== SHexCer 23:1 ==

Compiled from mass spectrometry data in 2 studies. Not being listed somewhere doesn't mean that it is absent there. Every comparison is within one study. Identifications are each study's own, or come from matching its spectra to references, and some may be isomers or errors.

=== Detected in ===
• epididymal adipose tissue (Mus musculus); 1 study
• cerebral cortex (Mus musculus); 1 study

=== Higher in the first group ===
• cerebral cortex of male C57BL/6J mice | aged (112 weeks) vs young (8 weeks) | 5.2-fold (n=5)